Cricetulus griseus Rab1b (small monomeric GTPase) [G3I2E9]

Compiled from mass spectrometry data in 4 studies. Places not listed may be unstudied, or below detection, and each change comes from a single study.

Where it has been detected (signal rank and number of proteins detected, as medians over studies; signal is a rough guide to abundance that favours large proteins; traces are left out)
CHO-K1GS cells: rank 270 of 4700 (1 study)
CHO-K1 cells: rank 600 of 4400 (3 studies, 430 to 800)

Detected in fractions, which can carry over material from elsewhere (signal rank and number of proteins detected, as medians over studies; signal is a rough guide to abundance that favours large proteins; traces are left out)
CHO cells, culture medium: rank 260 of 1400 (1 study)